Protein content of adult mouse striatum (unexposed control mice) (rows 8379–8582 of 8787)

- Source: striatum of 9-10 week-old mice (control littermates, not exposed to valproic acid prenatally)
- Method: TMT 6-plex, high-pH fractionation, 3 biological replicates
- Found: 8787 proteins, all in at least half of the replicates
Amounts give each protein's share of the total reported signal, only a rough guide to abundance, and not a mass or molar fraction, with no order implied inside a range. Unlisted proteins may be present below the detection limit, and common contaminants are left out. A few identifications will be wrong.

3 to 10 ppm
gene	description
Adat2	tRNA-specific adenosine deaminase 2
Adck2	Uncharacterized aarF domain-containing protein kinase 2
Ago4	Protein argonaute-4
Alg3	Dol-P-Man:Man(5)GlcNAc(2)-PP-Dol alpha-1,3-mannosyltransferase
Aph1a	Gamma-secretase subunit APH-1A
Arap3	Arf-GAP with Rho-GAP domain, ANK repeat and PH domain-containing protein 3
Arl10	ADP-ribosylation factor-like protein 10
Arl6ip4	ADP-ribosylation factor-like protein 6-interacting protein 4
Asb3	Ankyrin repeat and SOCS box protein 3
Atxn7l3b	Ataxin-7-like protein 3B
Bahd1	Bromo adjacent homology domain-containing 1 protein
Baz2a	Bromodomain adjacent to zinc finger domain protein 2A
Bclaf3	BCLAF1 and THRAP3 family member 3
Bhmt	Betaine--homocysteine S-methyltransferase 1
Bicral	BRD4-interacting chromatin-remodeling complex-associated protein-like
C1galt1	Glycoprotein-N-acetylgalactosamine 3-beta-galactosyltransferase 1
C3	Complement C3
Ccdc28b	Coiled-coil domain-containing protein 28B
Cd276	CD276 antigen
Cdh22	Cadherin-22
Cdyl2	Chromodomain Y-like protein 2
Cep85l	Centrosomal protein of 85 kDa-like
Dyrk2	Dual specificity tyrosine-phosphorylation-regulated kinase 2
Edem2	ER degradation-enhancing alpha-mannosidase-like protein 2
Eml3	Echinoderm microtubule-associated protein-like 3
Fam13b	Protein FAM13B
Fam241a	Uncharacterized protein FAM241A
Fbxo46	F-box only protein 46
Fbxw7	F-box/WD repeat-containing protein 7
Fez2	Fasciculation and elongation protein zeta-2
Fgd5	FYVE, RhoGEF and PH domain-containing protein 5
Fitm2	Acyl-coenzyme A diphosphatase FITM2
Fndc3b	Fibronectin type III domain-containing protein 3B
Foxj2	Forkhead box protein J2
Fst	Follistatin
Glra3	Glycine receptor subunit alpha-3
Gmfg	Glia maturation factor gamma
Gna14	Guanine nucleotide-binding protein subunit alpha-14
Gtf2ird1	General transcription factor II-I repeat domain-containing protein 1
Gucy2d	Guanylate cyclase D
Hcfc2	Host cell factor 2
Igbp1b	Immunoglobulin-binding protein 1b
Igf2bp2	Insulin-like growth factor 2 mRNA-binding protein 2
Itpkc	Inositol-trisphosphate 3-kinase C
Kcne5	Potassium voltage-gated channel subfamily E regulatory beta subunit 5
Kmt2e	Inactive histone-lysine N-methyltransferase 2E
Lgals9	Galectin-9
Lrrc3	Leucine-rich repeat-containing protein 3
Lrrc55	Leucine-rich repeat-containing protein 55
Mageh1	Melanoma-associated antigen H1
Mettl1	tRNA (guanine-N(7)-)-methyltransferase
Mid1	E3 ubiquitin-protein ligase Midline-1
Mov10	Putative helicase MOV-10
Myom3	Myomesin-3
Nap1l2	Nucleosome assembly protein 1-like 2
Nob1	RNA-binding protein NOB1
Nr3c2	Mineralocorticoid receptor
Oprm1	Mu-type opioid receptor
P2rx4	P2X purinoceptor 4
Pabir1	P2R1A-PPP2R2A-interacting phosphatase regulator 1
Parp12	Protein mono-ADP-ribosyltransferase PARP12
Paxx	Protein PAXX
Pdk4	[Pyruvate dehydrogenase (acetyl-transferring)] kinase isozyme 4, mitochondrial
Phykpl	5-phosphohydroxy-L-lysine phospho-lyase
Pnpla2	Patatin-like phospholipase domain-containing protein 2
Polr3h	DNA-directed RNA polymerase III subunit RPC8
Pot1	Protection of telomeres protein 1
Pou3f3	POU domain, class 3, transcription factor 3
Pou3f4	POU domain, class 3, transcription factor 4
Pus10	tRNA pseudouridine synthase Pus10
Pusl1	tRNA pseudouridine synthase-like 1
Q9CYS6	Uncharacterized protein C2orf72 homolog
Rassf5	Ras association domain-containing protein 5
Rdh10	Retinol dehydrogenase 10
Reck	Reversion-inducing cysteine-rich protein with Kazal motifs
Rgn	Regucalcin
Ric3	Protein RIC-3
Rin2	Ras and Rab interactor 2
Rnf130	E3 ubiquitin-protein ligase RNF130
Rnf169	E3 ubiquitin-protein ligase RNF169
Sgcb	Beta-sarcoglycan
Siae	Sialate O-acetylesterase
Slc16a3	Monocarboxylate transporter 4
Slfn5	Schlafen family member 5
Smc6	Structural maintenance of chromosomes protein 6
Snrnp48	U11/U12 small nuclear ribonucleoprotein 48 kDa protein
Socs6	Suppressor of cytokine signaling 6
Stat5a	Signal transducer and activator of transcription 5A
Tab2	TGF-beta-activated kinase 1 and MAP3K7-binding protein 2
Tacr3	Neuromedin-K receptor
Tceanc2	Transcription elongation factor A N-terminal and central domain-containing protein 2
Tctn1	Tectonic-1
Tead2	Transcriptional enhancer factor TEF-4
Terf1	Telomeric repeat-binding factor 1
Tfb2m	Dimethyladenosine transferase 2, mitochondrial
Tle3	Transducin-like enhancer protein 3
Tmem229a	Transmembrane protein 229A
Tmem260	Protein O-mannosyl-transferase TMEM260
Tmem59	Transmembrane protein 59
Tnfaip1	BTB/POZ domain-containing adapter for CUL3-mediated RhoA degradation protein 2
Tpst2	Protein-tyrosine sulfotransferase 2
Trim13	E3 ubiquitin-protein ligase TRIM13
Trim24	Transcription intermediary factor 1-alpha
Tsen34	tRNA-splicing endonuclease subunit Sen34
Tspan9	Tetraspanin-9
Tyk2	Non-receptor tyrosine-protein kinase TYK2
Ube2b	Ubiquitin-conjugating enzyme E2 B
Ube2e1	Ubiquitin-conjugating enzyme E2 E1
Ube2j2	Ubiquitin-conjugating enzyme E2 J2
Uimc1	BRCA1-A complex subunit RAP80
Urm1	Ubiquitin-related modifier 1
Usp43	Ubiquitin carboxyl-terminal hydrolase 43
Zbed3	Zinc finger BED domain-containing protein 3
Zbtb3	Zinc finger and BTB domain-containing protein 3
Zcchc2	Zinc finger CCHC domain-containing protein 2
Znf521	Zinc finger protein 521
Znhit2	Zinc finger HIT domain-containing protein 2

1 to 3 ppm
symbol	protein_name
Acta1	Actin, alpha skeletal muscle
Adcy7	Adenylate cyclase type 7
Aggf1	Angiogenic factor with G patch and FHA domains 1
Anapc11	Anaphase-promoting complex subunit 11
B3gat1	Galactosylgalactosylxylosylprotein 3-beta-glucuronosyltransferase 1
Baz2b	Bromodomain adjacent to zinc finger domain protein 2B
Bex4	Protein BEX4
Bivm	Basic immunoglobulin-like variable motif-containing protein
Card14	Caspase recruitment domain-containing protein 14
Cbr2	Carbonyl reductase [NADPH] 2
Ccdc112	Coiled-coil domain-containing protein 112
Ccnl1	Cyclin-L1
Cd59b	CD59B glycoprotein
Cept1	Choline/ethanolaminephosphotransferase 1
Cnot8	CCR4-NOT transcription complex subunit 8
Colgalt2	Procollagen galactosyltransferase 2
Dcp1b	mRNA-decapping enzyme 1B
Dnajc18	DnaJ homolog subfamily C member 18
Epc1	Enhancer of polycomb homolog 1
Epc2	Enhancer of polycomb homolog 2
Epm2a	Laforin
Fam222b	Protein FAM222B
Galm	Galactose mutarotase
Ggnbp2	Gametogenetin-binding protein 2
Gpn3	GPN-loop GTPase 3
Hmox1	Heme oxygenase 1
Hpd	4-hydroxyphenylpyruvate dioxygenase
Hspa1l	Heat shock 70 kDa protein 1-like
Ift43	Intraflagellar transport protein 43 homolog
Il17ra	Interleukin-17 receptor A
Insc	Protein inscuteable homolog
Intu	Protein inturned
Jade1	Protein Jade-1
Kmt2b	Histone-lysine N-methyltransferase 2B
Lacc1	Purine nucleoside phosphorylase LACC1
Lbh	Protein LBH
Ldb3	LIM domain-binding protein 3
Letm2	LETM1 domain-containing protein LETM2, mitochondrial
Lgals3bp	Galectin-3-binding protein
Lsp1	Lymphocyte-specific protein 1
Mapk11	Mitogen-activated protein kinase 11
Mmtag2	Multiple myeloma tumor-associated protein 2 homolog
Mpzl1	Myelin protein zero-like protein 1
Mrm1	rRNA methyltransferase 1, mitochondrial
Msl3b	MSL complex subunit 3B
Myo1g	Unconventional myosin-Ig
Ndnf	Protein NDNF
Oprd1	Delta-type opioid receptor
Parp4	Protein mono-ADP-ribosyltransferase PARP4
Pdlim3	PDZ and LIM domain protein 3
Phf1	PHD finger protein 1
Phldb2	Pleckstrin homology-like domain family B member 2
Plek	Pleckstrin
Plekhf1	Pleckstrin homology domain-containing family F member 1
Plg	Plasminogen
Ppp4r3b	Serine/threonine-protein phosphatase 4 regulatory subunit 3B
Prr18	Proline-rich protein 18
Ptprb	Receptor-type tyrosine-protein phosphatase beta
Pycr1	Pyrroline-5-carboxylate reductase 1, mitochondrial
Rab40b	Ras-related protein Rab-40B
Rangrf	Ran guanine nucleotide release factor
Rbis	Ribosomal biogenesis factor
Rita1	RBPJ-interacting and tubulin-associated protein 1
Rrp7a	Ribosomal RNA-processing protein 7 homolog A
Rsph1	Radial spoke head 1 homolog
Rttn	Rotatin
Sall2	Sal-like protein 2
Serpinf1	Pigment epithelium-derived factor
Sft2d3	Vesicle transport protein SFT2C
Shmt1	Serine hydroxymethyltransferase, cytosolic
Slc11a2	Natural resistance-associated macrophage protein 2
Smc4	Structural maintenance of chromosomes protein 4
Sntg2	Gamma-2-syntrophin
Sumf2	Inactive C-alpha-formylglycine-generating enzyme 2
Timm17a	Mitochondrial import inner membrane translocase subunit Tim17-A
Tjap1	Tight junction-associated protein 1
Tmem178a	Transmembrane protein 178A
Tmprss13	Transmembrane protease serine 13
Tox	Thymocyte selection-associated high mobility group box protein TOX
Tram1	Translocating chain-associated membrane protein 1
Ttc23l	Tetratricopeptide repeat protein 23-like
Ttc28	Tetratricopeptide repeat protein 28
Ubtd1	Ubiquitin domain-containing protein 1
Wdr46	WD repeat-containing protein 46
Wscd1	Sialate:O-sulfotransferase 1
Yeats2	YEATS domain-containing protein 2
Znhit3	Zinc finger HIT domain-containing protein 3